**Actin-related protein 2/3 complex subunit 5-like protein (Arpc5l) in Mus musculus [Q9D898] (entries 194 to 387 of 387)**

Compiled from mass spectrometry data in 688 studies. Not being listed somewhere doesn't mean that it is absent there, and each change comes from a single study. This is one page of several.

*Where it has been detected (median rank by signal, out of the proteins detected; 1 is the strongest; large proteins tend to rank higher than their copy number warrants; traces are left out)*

* ovary | rank 2200 of 6900 (2 studies, 1900 to 2400)
* cancer-associated fibroblasts | rank 1900 of 5500 (1 study)
* Pfa1 cells | rank 1700 of 4100 (1 study)
* E0771 cells | rank 2000 of 6000 (1 study)
* blood basophils | rank 1600 of 3700 (1 study)
* heart infarct border zone | rank 1400 of 2900 (1 study)
* activated splenocytes | rank 1900 of 5000 (1 study)
* pelvis | rank 2100 of 6100 (1 study)
* reticulocytes | rank 1200 of 2000 (1 study)
* naive CD8+ T cells | rank 1900 of 4700 (2 studies, 1400 to 2400)
* cortical neurons (Mus musculus with West Nile virus) | rank 1900 of 4800 (1 study)
* submandibular gland | rank 1700 of 3900 (1 study)
* Hoxb8-derived neutrophils | rank 1700 of 3900 (1 study)
* distal colon | rank 2200 of 6000 (1 study)
* ileum | rank 2200 of 6100 (1 study)
* proximal colon | rank 2200 of 5900 (1 study)
* intestinal organoids | rank 2100 of 5300 (2 studies, 1300 to 2800)
* muscle | rank 1700 of 3500 (2 studies, 1500 to 1900)
* spinal cord stem cell cultures | rank 2000 of 4900 (1 study)
* bone marrow neutrophils | rank 1700 of 3400 (3 studies, 580 to 2200)
* IMG microglial cells | rank 2500 of 7700 (2 studies, 2400 to 2700)
* tibialis anterior muscle | rank 1400 of 2500 (2 studies, 1200 to 1600)
* visceral adipose tissue | rank 2300 of 6300 (2 studies, 1600 to 3000)
* embryonic stem cells | rank 2100 of 5000 (24 studies, middle half 1500 to 2500)
* intestinal epithelial cells | rank 2500 of 7300 (1 study)
* back skin | rank 1800 of 3600 (1 study)
* Y1 cells | rank 1700 of 3400 (1 study)
* pancreatic cancer organoids | rank 2100 of 5100 (1 study)
* TtT/GF cells | rank 1300 of 2000 (1 study)
* sciatic nerve | rank 2400 of 6400 (5 studies, 1000 to 3000)
* neocortex | rank 2100 of 5100 (1 study)
* paw skin | rank 2500 of 6900 (2 studies, 2300 to 2700)
* head | rank 2300 of 5800 (1 study)
* dorsal root ganglion | rank 2900 of 8800 (2 studies, 2800 to 2900)
* iKras PDAC cells | rank 2200 of 5100 (1 study)
* muscle stem cells | rank 2400 of 5900 (2 studies, 1500 to 3200)
* spermatogonia | rank 2600 of 7300 (1 study)
* synovial fluid cells | rank 1700 of 3100 (1 study)
* CLU177 cells | rank 2000 of 4100 (1 study)
* skin | rank 1600 of 2600 (3 studies, 990 to 1700)
* fibroblasts | rank 2500 of 6400 (2 studies, 2300 to 2700)
* abscess interface (Mus musculus with Staphylococcus aureus) | rank 1500 of 2200 (1 study)
* MutuDC cells | rank 2500 of 6400 (1 study)
* CT26 cells | rank 1500 of 2100 (1 study)
* NCU10K cells | rank 1900 of 3600 (1 study)
* cortical GFP-negative cells | rank 2000 of 3900 (2 studies, 2000 to 2100)
* GT1-7 cells | rank 2000 of 3700 (1 study)
* lung neutrophils | rank 2100 of 4000 (2 studies, 1400 to 2700)
* inhibitory forebrain neurons | rank 2000 of 3800 (1 study)
* subcutaneous adipose tissue | rank 2600 of 6200 (2 studies, 1600 to 3600)
* cecum | rank 2200 of 4200 (1 study)
* testis | rank 2800 of 7200 (5 studies, 760 to 3800)
* retinal progenitor cells | rank 2300 of 4700 (1 study)
* primary myoblasts | rank 2400 of 5000 (2 studies, 2100 to 2700)
* N9 microglia | rank 2700 of 6300 (1 study)
* glomerular endothelial cells | rank 2200 of 4000 (1 study)
* forepaw | rank 2000 of 3500 (1 study)
* brain endothelial cells | rank 2400 of 4900 (4 studies, 2000 to 3700)
* preosteoclasts | rank 2600 of 5600 (1 study)
* somites | rank 3100 of 7500 (1 study)
* colon epithelial cells | rank 2700 of 5800 (4 studies, 1700 to 4200)
* Paneth cells | rank 2500 of 4600 (1 study)
* anterior presomitic mesoderm | rank 3200 of 7500 (1 study)
* bone marrow monocytes | rank 2400 of 4100 (1 study)
* pericytes | rank 2600 of 5000 (1 study)
* calvaria | rank 2500 of 4600 (1 study)
* LLC cells | rank 2800 of 5500 (1 study)
* muscle-tendon junction | rank 2200 of 3400 (1 study)
* gastruloids | rank 2700 of 5000 (1 study)
* Paneth cells (Mus musculus with Salmonella enterica) | rank 2600 of 4600 (1 study)
* liver endothelial cells | rank 2500 of 4100 (1 study)
* ML-1 cells | rank 3300 of 7000 (1 study)
* posterior presomitic mesoderm | rank 3400 of 7400 (1 study)
* Th2 cells | rank 3300 of 7200 (2 studies, 2900 to 3800)
* round spermatids | rank 3100 of 6100 (2 studies)
* peritoneal mast cells | rank 2700 of 4700 (1 study)
* liver sinusoidal endothelial cells | rank 3300 of 6500 (1 study)
* cortical astrocytes | rank 3300 of 6500 (1 study)
* spermatocytes | rank 3400 of 7000 (1 study)
* fetal liver HSPCs | rank 2500 of 3800 (1 study)
* lung fibroblasts | rank 3600 of 7100 (1 study)
* primary neurons | rank 4100 of 9200 (1 study)
* neural retina | rank 3100 of 5300 (1 study)
* NSC-34 cells | rank 3400 of 6300 (1 study)
* tenocytes | rank 3500 of 6200 (1 study)
* lung tumor | rank 3300 of 5500 (1 study)
* colon epithelium (Mus musculus with Citrobacter rodentium) | rank 3700 of 6300 (1 study)
* MH22a cells | rank 4000 of 6300 (1 study)

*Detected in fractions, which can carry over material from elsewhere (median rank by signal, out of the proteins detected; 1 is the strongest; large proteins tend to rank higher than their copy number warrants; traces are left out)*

* cerebral cortex, synaptic fraction | rank 230 of 1700 (1 study)
* hippocampus, cytosol | rank 520 of 7800 (1 study)
* cerebral cortex, synaptosomes | rank 540 of 8100 (1 study)
* brain, extracellular vesicles | rank 420 of 3700 (1 study)
* hippocampus, P2 membrane fraction | rank 380 of 2900 (1 study)
* striatum, synaptosomes | rank 640 of 7800 (1 study)
* T-cell blasts, T-cell immunological synaptosomes | rank 420 of 3300 (1 study)
* cerebral cortex, cytosol | rank 680 of 8200 (1 study)
* hippocampus, synaptosomes | rank 540 of 5000 (3 studies, 350 to 640)
* bone marrow, cytoplasm | rank 710 of 7300 (1 study)
* hippocampus, soluble fraction | rank 360 of 1500 (1 study)
* gastrocnemius muscle, soluble fraction | rank 670 of 4300 (1 study)
* cortical neurons, membranes | rank 450 of 1900 (1 study)
* bone marrow neutrophils, neutrophil extracellular traps | rank 740 of 4600 (1 study)
* inferior colliculus, synaptosome-enriched P2 fraction | rank 760 of 4700 (1 study)
* brain, synaptoneurosomes | rank 760 of 4300 (1 study)
* cortical neuron neurites, neurites | rank 810 of 4500 (1 study)
* kidney, nuclear extract | rank 1000 of 7200 (1 study)
* embryonic fibroblasts, chromatin gradient fraction 4 | rank 550 of 1900 (1 study)
* small intestinal epithelial cells, cytosol | rank 900 of 4900 (1 study)
* synaptosomes | rank 710 of 3000 (1 study)
* brain microvessels, microvascular fragments | rank 1200 of 9100 (1 study)
* cancer-associated fibroblasts, culture medium | rank 780 of 3400 (1 study)
* brain, mitochondria | rank 820 of 3100 (1 study)
* cortical neuron soma, soma | rank 1200 of 5800 (1 study)
* small intestinal epithelial cells, membranes | rank 1300 of 6400 (1 study)
* frontal cortex, synaptosomes | rank 870 of 3000 (1 study)
* bone marrow neutrophils, neutrophil extracellular traps (Mus musculus with SFTS virus) | rank 1100 of 4200 (1 study)
* E0771 LM2 cells, plasma membrane | rank 950 of 3300 (1 study)
* T-cell blasts, exosomes | rank 930 of 3100 (1 study)
* brain and spinal cord, myelin | rank 1100 of 4400 (1 study)
* mesothelial cells, cytosol | rank 1100 of 4200 (1 study)
* embryonic stem cells, nucleus | rank 1300 of 5400 (2 studies, 1200 to 1400)
* liver, nuclear extract | rank 1500 of 6500 (1 study)
* lung, nuclear extract | rank 1600 of 7400 (1 study)
* cerebral cortex, synaptoneurosomes | rank 1400 of 5500 (2 studies, 690 to 2100)
* bone marrow, membranes | rank 2100 of 8500 (1 study)
* gonadal white adipocytes, culture medium | rank 2000 of 6900 (1 study)

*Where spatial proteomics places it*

* actin cytoskeleton | kidney, liver, tibialis anterior muscle

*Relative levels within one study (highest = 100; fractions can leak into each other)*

* podocytes 100, mesangial cells 70, glomerular endothelial cells 21
* spleen 100, thymus 45
* brain 100, liver 41, kidney 38
* brain 100, heart 42, kidney 32, stomach 30, down to gonadal adipose tissue 16
* dorsal spinal cord 100, sciatic nerve 42, paw skin 27, dorsal root ganglion 26
* fractions of neural stem cells: cytosol 100, whole 52, nucleus 27
* fractions of 4T1 cells: blebbisomes 100, 2800 g pellet 62, large extracellular vesicles 54, motile vesicles 21, down to small extracellular vesicles 15

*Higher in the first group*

* FOXO inhibitor vs none, both under mTOR inhibitor for 5 days — single pre-implantation mouse embryos — 1.8× (n=4)
* CPT1 inhibitor vs none, both under mTOR inhibitor for 5 days — single pre-implantation mouse embryos — 1.7× (n=4)
* 4 weeks vs 1 week of age — brain of C57BL/6J mice — 2.2× (n=9)
* Ant2 knockout vs wild type — CD8 T cells from spleen of mice — quantified only in Ant2 knockout (n=5)
* DSS colitis day 80 vs healthy — decellularized extracellular matrix of colon from mice — 3× (n=5)
* epithelial Dhps deletion vs floxed control, both infected with Citrobacter rodentium — isolated colonic epithelial cells of mice — 2.2× (n=3)
* serum/LIF steady state vs 2iL ground state — mouse E14Tg2a embryonic stem cells — 1.8× (n=3)
* 2iL to serum/LIF for 3 days vs 2iL — mouse E14Tg2a embryonic stem cells — 1.7× (n=3)
* 8 weeks high-fat diet vs 8 weeks regular chow — epididymal visceral white adipose tissue of mice — 3.5× (n=5)
* 72 h vs 0 h — mouse embryonic stem cell-derived gastruloids — 1.8× (n=3)
* 120 h vs 0 h — mouse embryonic stem cell-derived gastruloids — 1.6× (n=3)
* 4 weeks vs 1 week of age — kidney of C57BL/6J mice — 1.5× (n=10)
* NPLC0393 vs no NPLC0393, both with CCl4 — liver of male C57BL/6 mice — 1.5× (n=3)
* valinomycin vs vehicle — mouse NIH-3T3 fibroblasts — quantified only in Valinomycin (n=3)
* 4 weeks vs 1 week of age — spleen of C57BL/6J mice — 2.6× (n=10)
* smooth muscle-specific LRP1 knockout vs wild type — superior mesenteric artery of 14-week-old mice — 1.6× (n=4)

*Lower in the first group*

* activated vs naive — primary B cells from mouse lymph nodes — 2.1× (n=3)
* anti-CD40 + IL-4 (40 h) vs naive — B cells purified from lymph nodes of adult C57BL/6 mice — 2.1× (n=3)
* anti-IgM (40 h) vs naive — B cells purified from lymph nodes of adult C57BL/6 mice — 2.4× (n=3)
* anti-IgM + anti-CD40 (40 h) vs naive — B cells purified from lymph nodes of adult C57BL/6 mice — 2.1× (n=3)
* anti-IgM + anti-CD40 + IL-4 (40 h) vs naive — B cells purified from lymph nodes of adult C57BL/6 mice — 3× (n=3)
* anti-IgM + IL-4 (40 h) vs naive — B cells purified from lymph nodes of adult C57BL/6 mice — 3.1× (n=3)
* blastocyst vs full-grown oocyte — blastocysts from C57BL/6J female x PWK/PhJ male mice, cultured in vitro from 8-cell embryos vs full-grown oocytes of C57BL/6J female mice — 2.9× (n=2)
* CD3/CD28 activation for 48 h vs non-stimulated, empty vector — primary CD4+ T cells from mice transduced with an empty vector — 1.5× (n=4)
* neonatal vs normal-hearing adult — cochleae of male BALB/c mice vs cochleae of adult male BALB/c mice — 2.3× (n=3)
* wild-type C. rodentium-attached cells (6 dpi) vs uninfected — EpCAM+ colonic epithelial cells sorted from distal colon of C57BL/6 mice — 1.4× (n=3)
* CRM12 C. rodentium-attached cells (6 dpi) vs uninfected — EpCAM+ colonic epithelial cells sorted from distal colon of C57BL/6 mice — 1.3× (n=3)
* ZNG1 mutant vs wild type, both with Beng50 — cultured mouse cells with mutant ZNG1 vs cultured mouse cells with wild-type ZNG1 — 2.3× (n=4)
* CYLD-deficient vs wild-type, day 4 of reprogramming — mouse embryonic fibroblasts and early iPSC colonies during reprogramming with Yamanaka factors — 1.5× (n=3)
* day 3 vs day 0 of reprogramming, wild-type — mouse embryonic fibroblasts and early iPSC colonies during reprogramming with Yamanaka factors — 2× (n=3)
* late 1-cell embryo vs MII oocyte — mouse oocytes and preimplantation embryos — 1.8× (n=3)
* DEN-induced tumor vs saline-treated liver — mitochondria isolated from liver of adult C3H/HeJ mice — 2.9× (n=8)
* DEN-induced tumor vs nontumor tissue of DEN-treated mice — mitochondria isolated from liver of adult C3H/HeJ mice — 2× (n=9)
* Ndufs4 knockout vs non-targeting control — allograft tumors of mouse melanoma cells grown in C57BL/6 mice — 1.3× (n=4)
* monocytic MDSC vs TAM — purified monocytic myeloid-derived suppressor cells differentiated ex vivo from bone marrow of C57BL/6 mice vs ex vivo differentiated bone marrow-derived myeloid cells of C57BL/6 mice cultured in B16F0-MCSF conditioned medium — 7.2× (n=3)
* 24 h 2D culture of primary hepatocytes vs whole liver — primary hepatocytes isolated from liver of adult male C57BL/6NTac mice and 2D-cultured vs liver of adult male C57BL/6NTac mice — 1.9× (n=8)
* glutamatergic neuron-specific Fbxo7 knockout vs wild type — synaptic membrane fraction from striatum of mice — 2.1× (n=3)

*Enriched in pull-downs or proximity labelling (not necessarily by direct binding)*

* GFP-Eps8 pull-down vs GFP alone, both untreated — anti-GFP pull-downs from mouse CAD cells — quantified only in Eps8 untreated (n=5)

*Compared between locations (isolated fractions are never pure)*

* MoVes vs small EVs — extracellular vesicles from mouse 4T1 breast cancer cells — 1.6× higher (n=3)
* MoVes vs large EVs — extracellular vesicles from mouse 4T1 breast cancer cells — 2.9× lower (n=3)
* brain capillary fraction vs whole brain lysate — Mus musculus — 1.9× lower (n=4)
* isolated brain endothelial cells vs full brain tissue — Mus musculus — 11× lower (n=4)
* dorsal spinal cord vs dorsal root ganglia — Mus musculus — 3.8× higher (n=6)
* kidney vs brain — Mus musculus — 2.7× lower (n=2)
* kidney vs liver, ZT4 — Mus musculus nuclear extract — 1.6× higher (n=3)
* Lgr5-high cells vs Lgr5-low cells — Mus musculus — 1.7× lower (n=12)
* liver vs brain — Mus musculus — 2.5× lower (n=2)
* mesangial cells vs endothelial cells — Mus musculus — 3.3× higher (n=5)
* nucleus vs whole cell input — mouse neural stem cells — 1.9× lower (n=4)
* nucleus vs cytosol — mouse neural stem cells — 3.8× lower (n=4)
* sorted mast cells vs total peritoneal exudate cells — Mus musculus — 2.2× lower (n=6)
* podocytes vs endothelial cells — Mus musculus — 4.8× higher (n=5)
* TIS vs parental cell lysate — Mus musculus T-cell blasts — 8.4× higher (n=3)
* exosomes vs parental cell lysate — Mus musculus T-cell blasts — 3.6× higher (n=3)
* TIS vs parental cell lysate — Mus musculus T-cell blasts — 11× higher (n=3)
* exosomes vs parental cell lysate — Mus musculus T-cell blasts — 2.5× higher (n=3)
* thymus vs spleen — Mus musculus — 2.6× lower (n=3)

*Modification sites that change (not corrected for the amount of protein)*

* S64 phosphorylation (Q9D898): TrkC D240A;D242A knock-in vs wild type — cortex of 4-6 week-old mice — 1.5× higher (n=4)
* S64 phosphorylation (Q9D898): HBSS starvation (1 h) vs fed DMEM, in ULK1-re-expressing cells — ULK1/ULK2 double knockout mouse embryonic fibroblasts — 1.8× higher (n=5)
* S64 phosphorylation (Q9D898): 450 mOsm/l medium vs 350 mOsm/l control, both at 37 °C — quiescent primary lung fibroblasts from mice, grown to confluence in culture — 1.5× lower (n=2)